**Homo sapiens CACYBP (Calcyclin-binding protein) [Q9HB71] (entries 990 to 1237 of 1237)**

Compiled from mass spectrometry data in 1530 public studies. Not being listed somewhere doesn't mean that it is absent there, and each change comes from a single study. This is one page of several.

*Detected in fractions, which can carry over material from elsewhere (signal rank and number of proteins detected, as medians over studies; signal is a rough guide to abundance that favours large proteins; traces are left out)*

HEK293T cells, mitochondria: rank 620 of 2800 (2 studies, 510 to 740)
HUVEC, culture medium: rank 670 of 3100 (1 study)
U2OS cells, microtubule-enriched residue: rank 640 of 2800 (1 study)
HT-29 cells, extracellular vesicles: rank 580 of 2300 (1 study)
cancer-associated fibroblasts, culture medium: rank 780 of 4100 (1 study)
myotubes, culture medium: rank 610 of 2500 (1 study)
HEK293T cells, lysosomes: rank 650 of 2700 (1 study)
HEK293 cells, nucleoplasm: rank 760 of 3700 (2 studies, 740 to 780)
HEK293 cells, mitochondria: rank 900 of 5200 (4 studies, 630 to 1100)
engineered vascular tissue, ECM-enriched extract (guanidine): rank 1100 of 7800 (1 study)
MDA-MB-231 cells, extracellular vesicles: rank 580 of 2100 (1 study)
neuroblastoma xenograft, plasma membrane: rank 830 of 4300 (1 study)
white matter, extracellular vesicles: rank 760 of 3500 (1 study)
LNCaP cells, extracellular vesicles: rank 800 of 3800 (1 study)
LAPC-4 cells, extracellular vesicles: rank 980 of 5600 (1 study)
angular gyrus, sarkosyl-insoluble fraction: rank 1100 of 7500 (1 study)
HEK293F cells, microsomes: rank 790 of 3500 (1 study)
rhabdomyosarcoma cells, membranes: rank 880 of 4500 (1 study)
virions (Zaire ebolavirus with Homo sapiens): rank 770 of 3300 (1 study)
HCT116 cells, nucleus: rank 860 of 4100 (2 studies, 370 to 1400)
A549 cells, late endosomes (Homo sapiens with Influenza A virus): rank 1100 of 7200 (1 study)
HCT116 cells, mitochondria: rank 730 of 2700 (1 study)
BxPC-3 cells, culture medium: rank 720 of 2600 (1 study)
engineered vascular tissue, soluble extract: rank 1300 of 8100 (1 study)
KBM-7 cells, chromatin: rank 830 of 3200 (1 study)
PANC-1 cells, extracellular vesicles: rank 760 of 2500 (1 study)
fibroblasts, nucleus (Homo sapiens with Murine respirovirus): rank 1200 of 6600 (1 study)
iPSC-derived astrocytes, extracellular vesicles (Homo sapiens with JC polyomavirus): rank 940 of 3600 (1 study)
fibroblasts, nucleus: rank 1300 of 6600 (1 study)
vascular smooth muscle cells, extracellular vesicles: rank 1000 of 3900 (1 study)
cerebral cortex, synaptoneurosomes: rank 1200 of 5400 (1 study)
brain white matter, myelin: rank 1100 of 4600 (1 study)
nasal epithelial cells, mucus: rank 1100 of 4000 (1 study)
U2OS cells, mitochondria-enriched membranes: rank 1100 of 3900 (1 study)
iPSC-derived astrocytes, extracellular vesicles: rank 1100 of 3600 (1 study)
kidney organoids, extracellular matrix: rank 1000 of 3500 (1 study)
Huh7 cells, nucleus: rank 1200 of 4200 (1 study)
bronchial epithelial cells, mucus: rank 1100 of 4000 (1 study)
HEK293F cells, nucleus: rank 1400 of 5100 (1 study)
spinal cord, synaptoneurosomes: rank 1500 of 5500 (1 study)
metastatic melanoma tissue, extracellular vesicles: rank 1600 of 6000 (1 study)
glioblastoma cells, mitochondria-associated membranes: rank 2000 of 7500 (1 study)

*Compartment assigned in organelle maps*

cytosol: HEK293 cells, SGBS adipocytes, SGBS preadipocytes, THP-1 cells, iNeurons, iPSC-CMs

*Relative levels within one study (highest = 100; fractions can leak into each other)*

haematopoietic and lymphoid cancer cell lines 100, autonomic ganglia cancer cell lines 84, skin cancer cell lines 63, kidney cancer cell lines 60, down to upper aerodigestive tract cancer cell lines 31
HBMEC/ciB cells plasma membrane 100, HBMEC/ciB cells crude membranes 88, hCMEC/D3 cells plasma membrane 57, hCMEC/D3 cells crude membranes 21
liver sinusoidal endothelial cells 100, hepatic stellate cells 51, Kupffer cells 47, hepatocytes 13
RKO cells 100, HT-29 cells 40, induced pluripotent stem cells 36
Caki-1 cells 100, ACHN cells 65, Caki-2 cells 53, ECRF24 cells 48, down to A-498 cells 44
SUP-B15 cells cell surface 100, TOM-1 cells cell surface 70, SEM cells cell surface 69, BV-173 cells cell surface 61, down to BEL-1 cells cell surface 30
UT-7 cells 100, SKM-1 cells 93, SIG-M5 cells 89, KG-1 cells 82, down to KG-1a cells 38
A375 cells 100, SH-4 cells 93, SK-MEL-1 cells 55, RPMI-7951 cells 41, down to SK-MEL-3 cells 38
TANOUE cells 100, Jurkat cells 83, A3 cells 81, 697 cells 74, down to COG-LL-355h cells 44
COR-L24 cells 100, TT cells 46, KYSE-270 cells 41, SU.86.86 cells 38
2102Ep cells 100, embryonic stem cells 80, foreskin fibroblasts 38
fractions of trophectoderm stem cells: whole 100, extracellular vesicles 30, nanovesicles 5
Jurkat cells 100, SK-N-AS cells 73, HEK293T cells 72, CAL-33 cells 49
HCT116 cells 100, HEK293T cells 98, U2OS cells 70, RPE1 cells 57
PH5CH hepatocytes 100, Hep3B cells 99, HLF cells 87, PLC/PRF/5 cells 86, down to SNU-182 cells 25
K562 cells 100, A431 cells 80, Jurkat cells 71, SK-MEL-2 cells 51, down to SK-MEL-147 cells 25
colorectal cancer cell lines culture medium 100, pancreatic cancer cell lines culture medium 100, lung cancer cell lines culture medium 99, cancer-associated fibroblasts culture medium 57
MIA PaCa-2 cells 100, AsPC-1 cells 90, SW1990 cells 79, PANC-1 cells 54, down to HPAC cells 33
PH5CM-LTb1 cells 100, PH5CH-LTm cells 92, PH5CH cells 82, Hep3B cells 82, down to SNU-182 cells 20
GIN8 cells 100, GIN31 cells 87, GIN28 cells 61, astrocytes 44
PANC-1 cells 100, PANC-1 and stellate cell co-culture 89, pancreatic stellate cells 40
A2780 cells 100, JHOC-5 cells 90, ES-2 cells 79, OVSAHO cells 71, down to CaOV3 cells 30
bone marrow reticulocytes 100, reticulocytes 17
fractions of neural stem cells: cytosol 100, whole 88, nucleus 49
K562 cells 100, NOMO-1 cells 58, MOLM-16 cells 46
fractions of HEK293T cells: whole 100, microsomes 66, REEP5-positive ER membrane vesicles 34
fractions of HEK293T cells: whole 100, microsomes 67, SEC61b-positive ER membrane vesicles 46
fractions of MDA-MB-231 cells: large extracellular vesicles 100, blebbisomes 91, motile vesicles 76, small extracellular vesicles 32

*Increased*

human 22Rv1 prostate cancer cells vs human RWPE-1 benign prostate epithelial cells; 22Rv1 prostate cancer cells vs benign RWPE-1 cells, both in MEM: 2.1x (n=3)
human A549 cells; NS1 G184R vs NS1 G184 virus (F103/M106 background): 1.7x (n=6)
primary B cells isolated from human peripheral blood and cultured; EBV infection (2 days) vs uninfected: 1.4x (n=3)
primary B cells isolated from human peripheral blood and cultured; EBV infection (4 days) vs uninfected: 2.5x (n=3)
primary B cells isolated from human peripheral blood and cultured; EBV infection (7 days) vs uninfected: 2.7x (n=3)
primary B cells isolated from human peripheral blood and cultured; EBV infection (14 days) vs uninfected: 2.4x (n=3)
primary B cells isolated from human peripheral blood and cultured; EBV infection (28 days) vs uninfected: 2.2x (n=3)
high-abundance-protein-depleted serum from adult humans; COVID-19 patients vs healthy controls: 1.3x (n=7)
human bone marrow reticulocytes vs human circulating reticulocytes isolated from peripheral blood; bone marrow (immature) reticulocytes vs circulating reticulocytes: 5.7x (n=4)
surgically resected breast tissue from patients with triple-negative breast cancer; triple-negative breast tumor vs matched adjacent non-tumor tissue: 2.3x (n=9)
human BxPC-3 pancreatic ductal adenocarcinoma cells; RS-35d (20 µM, 24 h) vs DMSO vehicle: 1.5x (n=3)
human Calu-3 cells; SARS-CoV-2 infection (24 h) vs mock: 2.1x (n=3)
primary chronic lymphocytic leukemia B cells from peripheral blood of patients, cultured ex vivo; 48 h after BCR stimulation vs before stimulation: 1.6x (n=6)
primary chronic lymphocytic leukemia B cells from peripheral blood of patients, cultured ex vivo; 96 h after BCR stimulation vs before stimulation: 2.5x (n=6)
formalin-fixed paraffin-embedded tissue from colorectal cancer patients; primary colorectal cancer tumour vs normal colon tissue: 1.6x (n=16)
colon tissue from colorectal cancer patients; colorectal cancer tumor vs adjacent normal tissue: 1.6x (n=45)
adipocytes differentiated in culture from stromal vascular fraction cells of human subcutaneous adipose tissue; rosiglitazone vs solvent control: 2.1x (n=7)
patient-derived GNS166 glioma stem cells cultured as adherent neural stem cell cultures; 5 µM FRB44 vs untreated: 1.7x (n=4)
patient-derived GNS166 glioma stem cells cultured as adherent neural stem cell cultures; 5 µM FRB56 vs untreated: 1.6x (n=4)
urea-soluble insoluble fraction of human HEK293 cells transfected with huntingtin exon 1 constructs; Httex1 72Q-GFP vs GFP alone: 2x (n=3)
human HEK293T cells; MG132 vs DMSO in cysteine-free medium: 1.9x (n=4)
immature hepatocytes (day 16 of differentiation) derived from human embryonic stem cells; HNF4A DNA-binding domain deletion vs wild type, at day 16: 1.8x (n=4)
human induced pluripotent stem cells 201B7 vs human dermal fibroblasts HDF1388 in culture; iPSC 201B7 vs parental dermal fibroblasts: 3x (n=3)
laser-microdissected inner epidermis (excluding stratum corneum) of human skin biopsies; lesional psoriasis skin vs healthy control skin: 1.6x (n=8)
small extracellular vesicles from the supernatant of human iPSC-derived astrocytes; JC polyomavirus infection (day 21) vs mock infection: 1.8x (n=4)
small extracellular vesicles from the supernatant of human iPSC-derived astrocytes; JC polyomavirus infection (day 28) vs mock infection: 1.6x (n=4)
human K029A melanoma cells; chronic BRAF-inhibitor resistant vs parental, both DMSO-treated: 1.3x (n=3)
lysosomes isolated by Lyso-IP from human K562 CRISPRi cells (total lysosomal extract); ATP6V1E1 knockdown vs non-targeting control: 1.4x (n=3)
liver tissue from patients with hepatocellular carcinoma; hepatocellular carcinoma tumor vs adjacent non-tumor tissue: 1.7x (n=124)
liver tissue of hepatocellular carcinoma patients; hepatocellular carcinoma tumor vs matched adjacent non-tumor tissue: 3.2x (n=8)
membrane proteins from human lung adenocarcinoma cell lines; CL1-5 cell line vs CL1-0 cell line: 2.3x (n=3)
early-stage non-small cell lung cancer tumours; large cell neuroendocrine carcinoma vs adenocarcinoma: 1.3x (n=10)
laser-microdissected cells from FFPE lymph node tissue of a patient with composite lymphoma; classical Hodgkin lymphoma cells vs small lymphocytic lymphoma cells: 2.9x (n=4, technical repeats)
monocyte-derived myeloid cells from healthy human blood donors vs monocytes from healthy human blood donors; M2 macrophages vs monocytes: 1.7x (n=3)
human MDA-MB-435 cells; CPYPP (10 µM, 24 h) vs untreated: 2x (n=2)
human OPM2 multiple myeloma cells; 3 nM carfilzomib (16 h) vs DMSO: 1.3x (n=3)
formalin-fixed paraffin-embedded pancreas tissue from people; acinar cell carcinoma vs normal: 2.7x (n=9)
formalin-fixed paraffin-embedded pancreas tissue from people; pancreatoblastoma vs normal: 3x (n=9)
formalin-fixed paraffin-embedded pancreas tissue from people; pancreatic ductal adenocarcinoma vs normal: 1.7x (n=9)
laser-microdissected cells from formalin-fixed prostate tissue of a patient with signet ring cell carcinoma; signet ring carcinoma cells vs non-cancerous epithelial cells: 1.5x (n=3)
human induced pluripotent stem cell-derived retinal pigment epithelium monolayers; 48 h after enzymatic dissociation vs undissociated monolayer: 1.4x (n=3)
post-mortem middle temporal lobe grey matter from human donors; early-onset Alzheimer's disease vs age-matched cognitively unimpaired younger controls: 1.6x (n=11)

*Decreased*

human 1BR3-hTERT immortalized fibroblasts; 6 Gy irradiation (48 h) vs untreated, in PBRM1 knockout cells: 1.4x (n=2)
extracellular vesicles isolated from human amniotic fluid; term vs second trimester gestation: 1.6x (n=6)
human ASC/TERT1 adipose-derived mesenchymal stem cells carrying an empty vector; osteogenic induction for 14 days vs growth medium (day 0), mock control cells: 2.4x (n=3)
human ASC/TERT1 adipose-derived mesenchymal stem cells carrying a control shRNA vector; osteogenic induction for 14 days vs growth medium (day 0), control shRNA cells: 1.9x (n=3)
human bone marrow-derived mesenchymal stromal cells expanded in culture; adipogenic differentiation (14 days) vs undifferentiated: 2.9x (n=5)
10-week cortical organoids differentiated from human induced pluripotent stem cells vs human induced pluripotent stem cells (UCLiOO017-A-1 line); cortical organoids (IDMA medium) vs undifferentiated iPSCs: 1.7x (n=3)
10-week cortical organoids differentiated from human induced pluripotent stem cells vs human induced pluripotent stem cells (UCLiOO017-A-1 line); cortical organoids (BrainPhys medium) vs undifferentiated iPSCs: 2.4x (n=3)
cultured human cells; FBL knockdown vs scrambled control, 96 h: 1.4x (n=3)
human neocortex-derived neuroepithelial stem cell cultures; 60 days of differentiation vs undifferentiated stem cells: 1.8x (n=3)
human neocortex-derived neuroepithelial stem cell cultures; 120 days of differentiation vs undifferentiated stem cells: 1.8x (n=2)
FACS-sorted erythroid cells from in vitro differentiation of human CD34+ hematopoietic stem and progenitor cells; orthochromatic stage vs polychromatophilic stage: 1.6x (n=4)
human EW-22 Ewing sarcoma cells with doxycycline-inducible EWSR1-FLI1 shRNA; doxycycline-induced EWSR1-FLI1 knockdown vs untreated: 1.5x (n=3)
human GSC456 glioblastoma stem cells; YRDC knockdown vs control knockdown, both in high threonine medium: 1.3x (n=4)
culture medium of human HaCaT keratinocytes; V8 protease (24 h) vs vehicle control: 16x (n=5)
human HEK293 cells; MRPS27 knockout vs wild type: 2x (n=4)
human induced pluripotent stem cells undergoing hepatogenic differentiation; day 12 of hepatogenic differentiation vs day 0 undifferentiated: 5.1x (n=4)
human induced pluripotent stem cells undergoing hepatogenic differentiation; day 12 of HC3X differentiation vs day 0 undifferentiated: 5.2x (n=4)
human induced pluripotent stem cells undergoing hepatogenic differentiation; day 20 of HC3X differentiation vs day 0 undifferentiated: 7.8x (n=4)
human HT29 colorectal cancer cells; PHD2 and GSTP1 double knockout vs control: 1.7x (n=3)
human hTERT RPE-1 retinal pigment epithelial cells; ionizing radiation-induced senescence vs proliferating cells: 2.8x (n=4)
human imBMEP-A immortalized bone marrow erythroid progenitor cells; day 7 vs day 0 of differentiation: 1.7x (n=8)
induced hepatocytes differentiated from human iPSCs in culture vs human induced pluripotent stem cells; induced hepatocytes vs iPSCs, both control: 3.1x (n=5)
human hiPSC-derived Ngn2-induced neurons vs human hiPSCs; Ngn2-induced neurons (18 days) vs hiPSCs: 4.1x (n=2)
H9 human embryonic stem cells differentiating into induced neurons by NGN2 induction; day 4 vs day 0 of neuronal differentiation: 1.3x (n=2)
H9 human embryonic stem cells differentiating into induced neurons by NGN2 induction; day 6 vs day 0 of neuronal differentiation: 1.5x (n=2)
H9 human embryonic stem cells differentiating into induced neurons by NGN2 induction; day 8 vs day 0 of neuronal differentiation: 1.7x (n=2)
H9 human embryonic stem cells differentiating into induced neurons by NGN2 induction; day 10 vs day 0 of neuronal differentiation: 1.6x (n=2)
H9 human embryonic stem cells differentiating into induced neurons by NGN2 induction; day 12 vs day 0 of neuronal differentiation: 2x (n=2)
human iPSC-derived NGN2-induced glial-free excitatory neurons (igNeurons) differentiated from iPSCs; 9 days of differentiation vs undifferentiated iPSCs: 2.5x (n=3)
human iPSC-derived NGN2-induced glial-free excitatory neurons (igNeurons) differentiated from iPSCs; day 40 neurons vs undifferentiated iPSCs: 1.9x (n=3)
human iPSC-derived cells carrying doxycycline-inducible NGN2, cultured feeder-free; day 7 of neuronal induction vs undifferentiated iPSCs: 1.6x (n=3)
human iPSC-derived cells carrying doxycycline-inducible NGN2, cultured feeder-free; day 14 of neuronal induction vs undifferentiated iPSCs: 2x (n=3)
decellularized extracellular matrix deposited by iPSC-derived cardiac fibroblasts; pro-fibrotic conditions (no bFGF, higher seeding density) vs control (bFGF): 2.3x (n=3)
human iPSC-derived cardiomyocytes; day 60 vs day 5 of maturation, wild type: 2.3x (n=3)
human iPSC-derived cardiomyocytes; day 60 vs day 5 of maturation, cTnC D65A mutant: 1.7x (n=3)
human iPSC-derived endothelial cells vs human induced pluripotent stem cells; iPSC-derived endothelial cells (day 21) vs undifferentiated iPSCs: 2.1x (n=3)
human induced pluripotent stem cells differentiated into keratinocytes in culture; day 17 of differentiation vs day 0: 1.9x (n=5)
human KOLF2.1J iPSCs differentiated into neurons in culture; day 7 of neuronal differentiation vs undifferentiated iPSCs: 2.2x (n=5)
human KOLF2.1J iPSCs differentiated into neurons in culture; day 10 of neuronal differentiation vs undifferentiated iPSCs: 2.3x (n=5)
human KOLF2.1J iPSCs differentiated into neurons in culture; day 14 of neuronal differentiation vs undifferentiated iPSCs: 2.8x (n=5)
human KOLF2.1J iPSCs differentiated into neurons in culture; day 21 of neuronal differentiation vs undifferentiated iPSCs: 2.8x (n=5)
human KOLF2.1J iPSCs differentiated into neurons in culture; day 28 of neuronal differentiation vs undifferentiated iPSCs: 2.2x (n=5)
human NGN3-inducible iPSC-derived neurons (NGN3m line) differentiated in culture; day 5 vs day 0 of doxycycline-induced NGN3 differentiation: 1.8x (n=3)
human NGN3-inducible iPSC-derived neurons (NGN3m line) differentiated in culture; day 5 vs day 3 of doxycycline-induced NGN3 differentiation: 2x (n=3)
human Ff-I01 iPSCs differentiated into hepatocyte-like cells in 2D culture; day 7 of differentiation vs day 0 iPSCs: 2.8x (n=3)
human Ff-I01 iPSCs differentiated into hepatocyte-like cells in 2D culture; day 9 of differentiation vs day 0 iPSCs: 2.6x (n=3)
human Ff-I01 iPSCs differentiated into hepatocyte-like cells in 2D culture; day 11 of differentiation vs day 0 iPSCs: 3.6x (n=3)
human Ff-I01 iPSCs differentiated into hepatocyte-like cells in 2D culture; day 13 of differentiation vs day 0 iPSCs: 5.9x (n=3); this study has 2 more such comparisons
human jejunal enteroids derived from adult stem cells; apical-out suspension culture vs Matrigel culture, both in differentiation medium for 6 days: 2.2x (n=4)
human K562 cells with SNORD127 gene inactivated; PMA vs untreated, in SNORD127-inactivated cells: 1.6x (n=3)
human K562 cells with SNORD98 gene inactivated; PMA vs untreated, in SNORD98-inactivated cells: 1.5x (n=4)
human K562 cells with SNORD91A gene inactivated; PMA vs untreated, in SNORD91A-inactivated cells: 1.7x (n=4)
culture medium of human kidney PDGFRβ+ mesenchymal cells; TGF-β1 (96 h) vs untreated: 1.5x (n=3)
immortalized human KM155C25 skeletal muscle satellite cells; differentiation day 3 (72 h) vs proliferating myoblasts (day -1): 1.4x (n=3)
immortalized human KM155C25 skeletal muscle satellite cells; differentiation day 4 (96 h) vs proliferating myoblasts (day -1): 1.4x (n=3)
human LNCaP cells grown in charcoal-stripped serum medium; 10 nM R1881 vs ethanol vehicle: 1.9x (n=3)
human LUHMES cells differentiated towards neurons in culture; day 15 of differentiation vs day 0, wild type: 2.7x (n=3)
human MDA-MB-231 breast cancer cells; palbociclib (7 days) vs DMSO, in serum-containing medium: 1.7x (n=2)
human MDA-MB-231 breast cancer cells; palbociclib (7 days) vs DMSO, serum-free medium for the last 24 h: 1.5x (n=3)
WHO grade I meningioma tumour tissue from patients; formalin-fixed paraffin-embedded vs fresh frozen preservation: 1.9x (n=8)
human MHH-ES-1 Ewing sarcoma cells with doxycycline-inducible EWSR1-FLI1 shRNA; doxycycline-induced EWSR1-FLI1 knockdown vs untreated: 1.7x (n=3)
CD14+ monocytes purified from human peripheral blood and cultured 4 h in RPMI with 5% FCS; LPS (100 ng/ml, 4 h) vs unstimulated: 2.9x (n=5)
human iPSC-derived patterned motor neurons; differentiation time point 10 vs time point 1: 1.9x (n=2)
pancreatic cells differentiated in vitro from human embryonic stem cell line HUES8; day 59 duct-like organoids vs day 13 pancreatic progenitors: 1.4x (n=3)
human PaTu-8902 pancreatic cancer cells; 500 nM brequinar (7 days) vs DMSO: 1.8x (n=3)
human PaTu-8902 pancreatic cancer cells; 5 uM brequinar (7 days) vs DMSO: 1.8x (n=3)
human PC3 prostate cancer cells vs human RWPE-1 benign prostate epithelial cells; PC3 prostate cancer cells vs benign RWPE-1 cells, both in MEM: 1.5x (n=3)
human ReNcell neural stem cells differentiated into neurons; day 3 vs day 0 of neuronal induction, 2D culture: 1.7x (n=2)
human ReNcell neural stem cells differentiated into neurons; day 8 vs day 0 of neuronal induction, 2D culture: 1.8x (n=2)
human ReNcell neural stem cells differentiated into neurons; day 18 vs day 0 of neuronal induction, 2D culture: 1.9x (n=2)
human ReNcell neural stem cells differentiated into neurons; day 18 vs day 0 of neuronal induction, 3D culture: 1.6x (n=2)
human RPE1 cells arrested in G1 with palbociclib; palbociclib 6 days vs 2 days: 1.5x (n=3)
human SH-SY5Y neuroblastoma cells; differentiated vs undifferentiated, wild type: 1.8x (n=3)
human SH-SY5Y neuroblastoma cells; retinoic acid in 10% FBS for 6 days vs undifferentiated: 1.6x (n=3)
patient-derived SU-DIPGXIII diffuse midline glioma cells; FB23-2 (8 µM, 24 h) vs DMSO: 1.6x (n=3)
human SW620 colorectal cancer cells; oxaliplatin vs untreated, both with scramble siRNA: 2x (n=3)
human SW620 colorectal cancer cells; oxaliplatin vs untreated, both with OGT knockdown: 1.9x (n=3)
PMA-differentiated human THP-1 macrophages vs human THP-1 cells; PMA-differentiated M0 macrophages vs undifferentiated THP-1 monocytes: 2.6x (n=3)
tissue-engineered human veins; reconditioning with whole blood vs decellularized: 1.3x (n=15)
human WaGa Merkel cell carcinoma cells; TA shRNA knockdown vs no knockdown, both with doxycycline for 9 days: 1.8x (n=3)
human WaGa Merkel cell carcinoma cells; TA shRNA knockdown vs wild type (10 days): 2.1x (n=3)
human WI-38 fibroblast cells; aging vs control: 3.1x

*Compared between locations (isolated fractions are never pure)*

Homo sapiens; embryonal carcinoma cells vs foreskin fibroblasts: 2.8x higher (n=3)
guanidine-HCl extracts of thoracic aortic aneurysm tissue from patients; heparin cation exchange peak vs protein extract: 18x higher (n=4)
Homo sapiens; blood outgrowth endothelial cells vs umbilical vein endothelial cells, both untreated: 2x lower (n=3)
extracellular vesicles isolated by density gradient from postmortem brain tissue of individuals with Alzheimer's disease; density fraction 4 (endo-lysosomal-enriched EVs) vs fraction 1 (plasma membrane-enriched EVs): 1.6x lower (n=8)
extracellular vesicles isolated by density gradient from postmortem brain tissue of individuals with Alzheimer's disease; density fraction 8 vs fraction 1: 1.9x lower (n=5)
archival FFPE triple-negative breast cancer tissue, laser-microdissected cellular neighborhoods; immune-enriched vs tumor-enriched cellular neighborhood: 1.5x lower (n=4)
Homo sapiens culture medium; CAF secretome vs colorectal cancer cell secretome: 1.5x lower (n=9)
Homo sapiens cardiac progenitor cells extracellular vesicles; P1 subpopulation vs unfractionated bulk sEVs: 1.7x lower (n=4)
Homo sapiens CD4+ T cells; nucleus vs cytosol, resting cells: 3.8x lower (n=3)
Homo sapiens CD4+ T cells; membrane/organelle fraction vs cytosol, resting cells: 2.4x lower (n=3)
cortical brain tissue of healthy adult humans; isolated cerebral vessels vs bulk cortical tissue: 6.6x lower (n=4)
Homo sapiens cultured cells; nucleus vs cytoplasm in mock-infected cells: 3.5x lower (n=4)
conditioned medium of human DiFi colorectal cancer cells; supermeres vs extracellular vesicle pellet, 2D culture: 3.1x higher (n=3)
Homo sapiens; embryonic stem cells vs foreskin fibroblasts: 2.2x higher (n=3)
Homo sapiens; foreskin fibroblasts vs H9 embryonic stem cells: 1.5x lower (n=3)
Homo sapiens; foreskin fibroblasts vs HS980 embryonic stem cells: 1.4x lower (n=3)
Homo sapiens foreskin fibroblasts; nuclear vs cytoplasmic fraction, mock-infected: 9.1x lower (n=3)
Homo sapiens plasma membrane; HBMEC/ciB vs hCMEC/D3 plasma membrane: 1.7x higher (n=3)
Homo sapiens HEK293F cells; nuclear fraction vs cytoplasmic fraction: 5x lower (n=4)
human HEK293T cells expressing cleavable epitope-tagged REEP5; microsomes vs cell lysate: 1.7x lower (n=3)
human HEK293T cells expressing cleavable epitope-tagged SEC61b; microsomes vs cell lysate: 1.5x lower (n=3)
Homo sapiens; hepatic stellate cells vs hepatocytes: 4.1x higher (n=3)
Homo sapiens; HepG2 cells vs PH5CH hepatocytes: 2.1x lower (n=3)
Homo sapiens; Huh-7 Lunet hepatoma cells vs HEK293 cells: 2.4x lower (n=4)
Homo sapiens; HUVECs vs iPSCs: 1.9x lower (n=3)
Homo sapiens; KURAMOCHI vs OVSAHO cells: 1.7x lower (n=6)
Homo sapiens; liver sinusoidal endothelial cells vs hepatocytes: 7.6x higher (n=3)
extracellular vesicles from human MDA-MB-231 breast cancer cells; MoVes vs small EVs: 2.4x higher (n=3)
Homo sapiens; monocytes vs CD8+ T cells: 1.6x higher (n=4)
serum-free conditioned medium of human MRC5 lung fibroblasts; extracellular vesicle fraction vs soluble factor fraction: 4.5x lower (n=5)
human neural stem cells; nucleus vs whole cell input: 1.7x lower (n=4)
human neural stem cells; nucleus vs cytosol: 2x lower (n=4)
Homo sapiens; RKO cells vs iPSCs: 2.7x higher (n=3)
human SW480 colorectal cancer cells; small extracellular vesicles vs cell lysate: 2x lower (n=3)
human SW480 colorectal cancer cells; large extracellular vesicles vs cell lysate: 1.8x lower (n=3)
human SW620 colorectal cancer cells; small extracellular vesicles vs cell lysate: 3.4x lower (n=3)
human SW620 colorectal cancer cells; large extracellular vesicles vs cell lysate: 2.2x lower (n=3)
human SW620 colorectal cancer cells; small membrane-bound remnants vs cell lysate: 2x lower (n=3)
Homo sapiens; fibroblast-like synoviocytes vs mesenchymal stromal cells: 1.9x higher (n=5)
Homo sapiens trophectoderm stem cells; extruded nanovesicles vs whole cell lysate: 25x lower (n=5)
Homo sapiens trophectoderm stem cells; extracellular vesicles vs whole cell lysate: 3x lower (n=6)

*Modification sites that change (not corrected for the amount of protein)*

K14 acetylation (Q9HB71): human HAP1 cells; HDAC3 knockout with catalytically inactive HDAC3 vs wild type: 1.5x lower (n=3)
K143 acetylation (Q9HB71): human HAP1 cells; HDAC3 knockout with catalytically inactive HDAC3 vs wild type: 1.6x lower (n=3)
K171 acetylation (Q9HB71): human HAP1 cells; HDAC3 knockout with catalytically inactive HDAC3 vs wild type: 1.4x lower (n=3)
K176 acetylation (Q9HB71): human HAP1 cells; HDAC3 knockout with catalytically inactive HDAC3 vs wild type: 1.3x lower (n=3)
K19 acetylation (Q9HB71): human HAP1 cells; HDAC3 knockout with catalytically inactive HDAC3 vs wild type: 1.4x lower (n=3)
K207 acetylation (Q9HB71): human HAP1 cells; HDAC3 knockout with catalytically inactive HDAC3 vs wild type: 1.4x lower (n=3)
K33 acetylation (Q9HB71): human HAP1 cells; HDAC3 knockout with catalytically inactive HDAC3 vs wild type: 1.4x lower (n=3)
K47 acetylation (Q9HB71): human HAP1 cells; HDAC3 knockout with catalytically inactive HDAC3 vs wild type: 1.3x lower (n=3)
K59 acetylation (Q9HB71): human HAP1 cells; HDAC3 knockout with catalytically inactive HDAC3 vs wild type: 1.4x lower (n=3)
K85 acetylation (Q9HB71): human HAP1 cells; HDAC3 knockout with catalytically inactive HDAC3 vs wild type: 1.5x lower (n=3)
S3 phosphorylation (Q9HB71): human PANC-1 pancreatic carcinoma cells; vvDD-IL2 vaccinia virus infection vs mock: 1.9x higher (n=4)
Y199 phosphorylation (Q9HB71): human BL-2 Burkitt lymphoma cells; 30 min anti-IgM stimulation vs unstimulated, both with DMSO solvent: 2.7x higher (n=2)